Effect of neocarzilin A pretreatment on NC-1 probe capture in human MDA-MB-231 cells

In this competition experiment, MDA-MB-231 breast cancer cells were first exposed to excess unmodified neocarzilin A and then labelled with the alkyne probe NC-1. They are compared with cells given the probe alone. Probe-bound proteins were clicked to biotin and enriched on avidin beads. Targets whose binding site is already occupied by the parent compound should show less probe capture after pretreatment.

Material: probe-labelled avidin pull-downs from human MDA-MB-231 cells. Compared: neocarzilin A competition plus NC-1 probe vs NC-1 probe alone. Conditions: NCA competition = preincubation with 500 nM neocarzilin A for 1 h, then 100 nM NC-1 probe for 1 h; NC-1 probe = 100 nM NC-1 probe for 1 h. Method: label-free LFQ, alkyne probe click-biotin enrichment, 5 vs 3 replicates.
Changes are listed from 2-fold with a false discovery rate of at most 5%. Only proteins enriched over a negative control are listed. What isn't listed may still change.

Of 941 proteins compared, none was higher and 1 lower in “NCA competition” than in “NC-1 probe”.

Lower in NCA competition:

| gene | accession | description | fold change | consistent replicates |
| --- | --- | --- | --- | --- |
| HMOX2 | P30519 | Heme oxygenase 2 | 6.3x | 5/5 |

Heme oxygenase 2 loses probe labelling after pretreatment with the parent compound. VAT-1 homolog signal also dropped in the pretreated pull-downs, but too unevenly across replicates to pass the significance cutoff.